Bordetella pertussis Probable Zinc-binding dehydrogenase (BP0777) [Q7U364]

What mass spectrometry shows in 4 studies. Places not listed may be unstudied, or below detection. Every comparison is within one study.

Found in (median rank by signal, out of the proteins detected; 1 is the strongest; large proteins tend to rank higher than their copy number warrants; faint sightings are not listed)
- cultured cells	no. 670 of 1500 (3 studies, 500 to 740)

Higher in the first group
- iron-depleted vs iron-replete medium, wild type — Bordetella pertussis Tohama I cultured in Steiner-Scholte medium — 2.2-fold (n=4)
- iron-depleted vs iron-replete medium, hfq mutant — Bordetella pertussis Tohama I cultured in Steiner-Scholte medium — 2.5-fold (n=4)

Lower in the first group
- JN1 rplN 5'-UTR mutant vs wild type — Bordetella pertussis Tohama I bacterial cells grown in Stainer-Scholte medium — 1.9-fold (n=3)